== grxC (Glutaredoxin), Bordetella pertussis ==

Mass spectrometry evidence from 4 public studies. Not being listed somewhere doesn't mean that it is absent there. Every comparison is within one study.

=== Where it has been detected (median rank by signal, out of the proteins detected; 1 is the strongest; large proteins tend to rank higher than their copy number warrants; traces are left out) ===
  cultured cells; #610 of 1500 (4 studies, 440 to 1200)

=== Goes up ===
  Bordetella pertussis Tohama I cultured in Steiner-Scholte medium; hfq deletion vs wild type, both in iron-depleted medium: quantified only in hfq mutant iron-depleted (n=4)

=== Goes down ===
  Bordetella pertussis Tohama I cultured in Steiner-Scholte medium; iron-depleted vs iron-replete medium, wild type: quantified only in WT iron-replete (n=4)
  Bordetella pertussis Tohama I cultured in Steiner-Scholte medium; iron-depleted vs iron-replete medium, hfq mutant: 3.4-fold (n=4)